Title: Nploc4 (Nuclear protein localization protein 4 homolog) in Mus musculus (entries 1 to 180 of 361)

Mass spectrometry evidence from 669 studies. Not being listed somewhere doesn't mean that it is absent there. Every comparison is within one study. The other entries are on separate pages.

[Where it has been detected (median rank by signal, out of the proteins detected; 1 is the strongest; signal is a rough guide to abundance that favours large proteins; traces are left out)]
- gastruloids  no. 430 of 5000 (1 study)
- spermatocytes  no. 540 of 7000 (1 study)
- head  no. 520 of 5800 (1 study)
- B16-F10 cells  no. 630 of 7400 (1 study)
- round spermatids  no. 580 of 6100 (2 studies, 420 to 750)
- spermatogonia  no. 630 of 5900 (2 studies, 600 to 650)
- blood myeloid cells  no. 660 of 6000 (1 study)
- superior mesenteric artery  no. 420 of 2400 (1 study)
- E0771 cells  no. 660 of 6000 (1 study)
- testis  no. 700 of 5500 (8 studies, middle half 540 to 830)
- cortical astrocytes  no. 780 of 6500 (1 study)
- spinal cord stem cell cultures  no. 690 of 4900 (1 study)
- B16 cells  no. 780 of 5600 (1 study)
- lung fibroblasts  no. 870 of 7100 (1 study)
- NSC-34 cells  no. 880 of 6300 (1 study)
- diaphragm  no. 950 of 6100 (1 study)
- MH22a cells  no. 990 of 6300 (1 study)
- Paneth cells (Mus musculus with Salmonella enterica)  no. 850 of 4600 (1 study)
- muscle stem cells  no. 970 of 5900 (2 studies, 420 to 1500)
- spinal cord neural stem cells  no. 940 of 5400 (1 study)
- embryo  no. 950 of 5400 (2 studies, 500 to 1400)
- nucleus pulposus  no. 860 of 4300 (1 study)
- morula  no. 870 of 4300 (2 studies, 360 to 1400)
- Paneth cells  no. 900 of 4600 (1 study)
- liver sinusoidal endothelial cells  no. 1100 of 6500 (1 study)
- dorsal root ganglion  no. 1200 of 7900 (3 studies, 710 to 1500)
- fibroblasts  no. 1100 of 6400 (2 studies, 1000 to 1100)
- pericytes  no. 960 of 5000 (1 study)
- LM3 cells  no. 1000 of 5800 (1 study)
- fetal liver HSPCs  no. 860 of 3800 (1 study)
- tenocytes  no. 1100 of 6200 (1 study)
- Pfa1 cells  no. 920 of 4100 (1 study)
- mIMCD-3 cells  no. 1000 of 5100 (2 studies, 860 to 1200)
- hepatoma cells  no. 1400 of 8600 (1 study)
- mammary tumor cells  no. 780 of 2700 (1 study)
- Th2 cells  no. 1300 of 7200 (2 studies, 1100 to 1500)
- N9 microglia  no. 1200 of 6300 (1 study)
- forebrain  no. 1300 of 7600 (1 study)
- LLC cells  no. 1100 of 5500 (1 study)
- spinal cord macrophages  no. 1400 of 8400 (1 study)
- bone marrow inflammatory monocytes  no. 1300 of 6700 (1 study)
- ovary  no. 1300 of 6900 (2 studies, 1100 to 1500)
- bEnd.3 cells  no. 1200 of 5300 (2 studies, 930 to 1400)
- neocortex  no. 1100 of 5100 (1 study)
- retinal progenitor cells  no. 1100 of 4700 (1 study)
- Hepa 1-6 cells  no. 1300 of 6100 (2 studies, 280 to 2300)
- cortical neurons (Mus musculus with West Nile virus)  no. 1100 of 4800 (1 study)
- left atrium  no. 1200 of 5300 (2 studies, 1000 to 1400)
- pancreatic islets  no. 1300 of 5700 (6 studies, 950 to 1800)
- Hoxb8-derived macrophages  no. 1200 of 5100 (2 studies, 1100 to 1300)
- pancreas  no. 1400 of 7000 (3 studies, 1300 to 2000)
- MII oocytes  no. 1200 of 5200 (3 studies, 810 to 1400)
- right atrium  no. 1200 of 5500 (2 studies, 1000 to 1500)
- cancer-associated fibroblasts  no. 1300 of 5500 (1 study)
- 1-cell embryo  no. 850 of 2500 (1 study)
- MutuDC cells  no. 1400 of 6400 (1 study)
- lymph node T cells  no. 1400 of 7000 (1 study)
- 2-cell embryo  no. 820 of 2200 (1 study)
- lens fiber cells  no. 830 of 2300 (1 study)
- reticulocytes  no. 780 of 2000 (1 study)
- 8-cell embryo  no. 1100 of 3900 (2 studies, 900 to 1300)
- gastrocnemius muscle  no. 1000 of 3400 (5 studies, 870 to 2000)
- AML cells  no. 1300 of 5600 (1 study)
- peripheral nerve  no. 960 of 2900 (1 study)
- cortical projection neurons  no. 670 of 1400 (1 study)
- muscle  no. 1000 of 3500 (2 studies, 960 to 1100)
- late 2-cell embryo  no. 1300 of 5200 (2 studies, 1200 to 1300)
- cardiac endothelial cells  no. 830 of 2100 (1 study)
- kidney glomerulus  no. 1700 of 8800 (1 study)
- 4-cell embryo  no. 1100 of 3600 (2 studies, 900 to 1300)
- neuroblastoma tumor  no. 1700 of 8200 (2 studies, 1600 to 1700)
- late 1-cell embryo  no. 1300 of 5200 (2 studies, 1200 to 1500)
- mini-oocytes  no. 1400 of 6000 (1 study)
- blood basophils  no. 1100 of 3700 (1 study)
- peritoneal mast cells  no. 1300 of 4700 (1 study)
- germinal vesicle oocytes  no. 1100 of 3800 (2 studies, 1000 to 1200)
- heart left ventricle  no. 1200 of 4200 (5 studies, 800 to 1300)
- B cells  no. 1400 of 6000 (3 studies, 1100 to 1800)
- iKras PDAC cells  no. 1300 of 5100 (1 study)
- MEF cells  no. 1300 of 5100 (1 study)
- CLU177 cells  no. 1200 of 4100 (1 study)
- muscle-tendon junction  no. 1100 of 3400 (1 study)
- cultured microglia  no. 1600 of 7000 (1 study)
- cortical thymic epithelial cells  no. 1000 of 2900 (1 study)
- oocytes  no. 1000 of 2800 (6 studies, 890 to 1300)
- rectus femoris muscle  no. 1000 of 2700 (1 study)
- KPK cells  no. 1200 of 3700 (1 study)
- neural progenitor cells  no. 1300 of 4600 (2 studies, 1100 to 1600)
- macrophages  no. 1400 of 5500 (2 studies, 1300 to 1600)
- blood progenitor cells  no. 1800 of 8300 (1 study)
- podocytes  no. 1400 of 5500 (2 studies, 1300 to 1600)
- embryo head  no. 1700 of 7400 (1 study)
- forearm bone  no. 1600 of 6400 (1 study)
- extensor digitorum longus muscle  no. 1100 of 3400 (2 studies, 970 to 1300)
- anterior presomitic mesoderm  no. 1700 of 7500 (1 study)
- posterior presomitic mesoderm  no. 1700 of 7400 (1 study)
- mast cells  no. 1600 of 6600 (1 study)
- liver endothelial cells  no. 1300 of 4100 (1 study)
- thymus  no. 1700 of 7800 (3 studies, 1500 to 2000)
- quadriceps muscle  no. 1100 of 3100 (3 studies, 970 to 2300)
- full-grown oocytes  no. 1100 of 3200 (2 studies, 760 to 1500)
- NCU10K cells  no. 1200 of 3600 (1 study)
- embryonic cerebral cortex  no. 1600 of 6200 (2 studies, 1500 to 1600)
- pelvis  no. 1600 of 6100 (1 study)
- cortical neurons  no. 1500 of 5500 (7 studies, 1200 to 2300)
- embryonic fibroblasts  no. 1400 of 5000 (25 studies, middle half 1100 to 1700)
- thoracic aorta  no. 1800 of 7900 (1 study)
- blastocyst  no. 1400 of 4400 (3 studies, 1200 to 2000)
- neural retina  no. 1600 of 6200 (2 studies)
- KP-1 cells  no. 1200 of 3600 (1 study)
- glomeruli  no. 2000 of 9700 (1 study)
- granulosa cells  no. 1200 of 3200 (1 study)
- Ba/F3 cells  no. 1400 of 4900 (3 studies, 1300 to 2200)
- femur  no. 1600 of 6200 (1 study)
- cytotoxic T cells  no. 1700 of 6600 (5 studies, 1200 to 1700)
- C2C12 cells  no. 1600 of 6100 (2 studies, 1400 to 1800)
- ML-1 cells  no. 1700 of 7000 (1 study)
- CD4+ T cells  no. 1800 of 7100 (7 studies, 1200 to 2000)
- liver  no. 1500 of 5000 (80 studies, middle half 1200 to 1800)
- skin fibroblasts  no. 1500 of 5400 (1 study)
- somites  no. 1800 of 7500 (1 study)
- spleen B cells  no. 1600 of 5900 (2 studies, 1500 to 1700)
- CD8+ T cells  no. 1700 of 6600 (13 studies, middle half 1600 to 1800)
- muscle satellite cells  no. 1100 of 2700 (1 study)
- NIH-3T3 cells  no. 1500 of 4900 (7 studies, 790 to 2000)
- sciatic nerve  no. 1600 of 5500 (6 studies, 840 to 2400)
- calvaria  no. 1500 of 4600 (1 study)
- hippocampal neurons  no. 1900 of 7300 (2 studies, 1600 to 2100)
- synovial fluid cells  no. 1200 of 3100 (1 study)
- Hoxb8-derived neutrophils  no. 1400 of 3900 (1 study)
- flexor digitorum brevis muscle  no. 890 of 1700 (1 study)
- lineage-negative bone marrow cells  no. 1400 of 4000 (1 study)
- small cell lung cancer cells  no. 1700 of 5700 (1 study)
- epididymal white adipose tissue  no. 1500 of 4800 (5 studies, 1200 to 2100)
- primary neurons  no. 2100 of 9200 (1 study)
- activated B cells  no. 2000 of 7800 (2 studies, 1900 to 2000)
- cortical cultures (Mus musculus with Human alphaherpesvirus 1)  no. 1400 of 4100 (1 study)
- lung tumor  no. 1600 of 5000 (2 studies, 1500 to 1600)
- bone marrow neutrophils  no. 1400 of 4000 (3 studies, 1400 to 2000)
- astrocytes  no. 1800 of 6800 (2 studies, 1800 to 1900)
- lung neutrophils  no. 1400 of 4000 (2 studies, 1200 to 1600)
- naive CD8+ T cells  no. 1500 of 4700 (2 studies, 1200 to 1800)
- IMG microglial cells  no. 2000 of 7700 (2 studies, 1800 to 2200)
- T cells  no. 1800 of 6100 (3 studies, 1600 to 1800)
- skeletal muscle  no. 1300 of 3300 (15 studies, middle half 1000 to 1500)
- Hoxb8 progenitor cells  no. 1600 of 4800 (1 study)
- preosteoclasts  no. 1700 of 5600 (1 study)
- paw skin  no. 1900 of 6900 (2 studies, 1500 to 2300)
- Th17 cells  no. 1500 of 4600 (2 studies, 1500 to 1600)
- soleus muscle  no. 1500 of 4500 (6 studies, 1000 to 2500)
- primary myoblasts  no. 1600 of 5000 (2 studies, 1600 to 1700)
- kidney medullary cells  no. 1500 of 4200 (1 study)
- sperm  no. 1500 of 4600 (2 studies, 1400 to 1700)
- right ventricle  no. 1600 of 4900 (3 studies, 890 to 2000)
- thalamus  no. 2200 of 8800 (1 study)
- C2C12 myotubes  no. 1400 of 3700 (4 studies, 980 to 2200)
- alveolar macrophages  no. 1500 of 4000 (1 study)
- BV-2 cells  no. 1800 of 6100 (4 studies, 810 to 3300)
- adipose tissue  no. 1900 of 6500 (1 study)
- microglia  no. 1800 of 6000 (9 studies, middle half 1500 to 2100)
- cortical cultures  no. 1500 of 4200 (1 study)
- reprogrammed hepatocytes  no. 1500 of 3800 (1 study)
- glomerular endothelial cells  no. 1500 of 4000 (1 study)
- spleen  no. 1900 of 6600 (11 studies, middle half 1700 to 2400)
- tibialis anterior muscle  no. 1100 of 2000 (3 studies, 800 to 1200)
- activated T cells  no. 1100 of 2300 (1 study)
- visceral adipose tissue  no. 1900 of 6300 (2 studies, 1600 to 2200)
- bone marrow pro/pre-B cells  no. 1500 of 4200 (1 study)
- nucleus accumbens  no. 1800 of 5400 (1 study)
- cortico-hippocampal neurons  no. 1500 of 3800 (1 study)
- neural stem cells  no. 1500 of 4000 (3 studies, 1200 to 1700)
- bone marrow-derived macrophages  no. 1400 of 3600 (13 studies, middle half 1100 to 1700)
- heart  no. 1500 of 4000 (28 studies, middle half 1300 to 1800)
- pancreatic epithelial cells  no. 1800 of 5400 (1 study)
- left ventricle  no. 1700 of 4900 (4 studies, 880 to 2300)
- MIN6 cells  no. 1900 of 5600 (2 studies, 1600 to 2200)
- immortalized macrophages  no. 1700 of 4900 (1 study)
- hypothalamus  no. 1900 of 6200 (6 studies, 530 to 2500)
- AML12 cells  no. 1600 of 4100 (3 studies, 1500 to 2100)
- activated CD4+ T cells  no. 1700 of 4600 (2 studies, 1600 to 1800)